== Fjoh_4879 (Cytochrome bd ubiquinol oxidase, subunit I), Flavobacterium johnsoniae ==

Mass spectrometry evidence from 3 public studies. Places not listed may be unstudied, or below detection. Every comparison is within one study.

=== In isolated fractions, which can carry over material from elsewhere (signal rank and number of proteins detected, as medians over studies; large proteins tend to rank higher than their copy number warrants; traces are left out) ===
• cultured cells, membranes	no. 310 of 1700 (2 studies, 160 to 460)
• cultured cells, soluble fraction	no. 440 of 2400 (1 study)
• cultured cells, outer membrane	no. 500 of 1800 (1 study)